**Acox1 (Acyl-coenzyme A oxidase 1) in Drosophila melanogaster**

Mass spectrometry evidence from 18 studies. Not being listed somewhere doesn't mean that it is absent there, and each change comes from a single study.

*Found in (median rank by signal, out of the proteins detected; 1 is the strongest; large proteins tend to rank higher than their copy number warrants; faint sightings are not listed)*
larva; no. 540 of 5100 (2 studies, 400 to 690)
prepupa; no. 880 of 6900 (1 study)
S2R+ cells; no. 700 of 4200 (1 study)
trachea; no. 340 of 700 (1 study)
head; no. 1100 of 4600 (4 studies, 540 to 1200)
flight muscle; no. 860 of 2200 (1 study)
whole body; no. 1100 of 3100 (3 studies, 530 to 1200)
midgut; no. 780 of 1400 (3 studies, 680 to 810)
testis; no. 2400 of 5700 (1 study)

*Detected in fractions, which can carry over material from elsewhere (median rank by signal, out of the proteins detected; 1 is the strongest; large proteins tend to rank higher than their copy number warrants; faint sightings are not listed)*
L2-4 cells, membranes; no. 940 of 3900 (1 study)
S2 cells, lipid droplets; no. 1200 of 4100 (1 study)

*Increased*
dissected guts of adult male Drosophila melanogaster; P. entomophila infection (6 h) vs uninfected: 1.9× (n=5)
dissected guts of adult male Drosophila melanogaster; P. entomophila infection (16 h) vs uninfected: 1.9× (n=5)
whole third instar Drosophila melanogaster larvae; heterozygous atg2 mutation vs mtDNA mutator alone: 1.8× (n=4)
whole third instar Drosophila melanogaster larvae; heterozygous dilp1 mutation vs mtDNA mutator alone: 1.8× (n=4)

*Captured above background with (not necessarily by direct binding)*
streptavidin pull-downs from testes lysates of Drosophila expressing GFP nanobody-TurboID; Cmb:GFP with GFP nanobody-TurboID vs flies without Cmb:GFP: 2.7× (n=3)